## IMA1, Oligo-1,6-glucosidase IMA1, Saccharomyces cerevisiae

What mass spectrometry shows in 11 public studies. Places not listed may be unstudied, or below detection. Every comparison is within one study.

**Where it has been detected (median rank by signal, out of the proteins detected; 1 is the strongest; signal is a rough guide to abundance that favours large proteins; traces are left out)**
cultured cells | no. 2000 of 3400 (8 studies, middle half 900 to 2300)

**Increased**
2 h glycerol at 37°C vs glucose, wild type [Saccharomyces cerevisiae BY4741 cells]: 2.7-fold (n=4)
desiccated and rehydrated soluble fraction vs total lysate [clarified lysate of Saccharomyces cerevisiae BY4742 cells from log-phase culture]: 1.6-fold (n=3)

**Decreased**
24 h vs start of fermentation [Saccharomyces cerevisiae yeast cells in beer fermentation]: 3-fold (n=2)
rrp6 deletion vs wild type, both naive [Saccharomyces cerevisiae BY4741 rrp6 deletion cells vs Saccharomyces cerevisiae BY4741 wild-type cells]: 2-fold (n=4)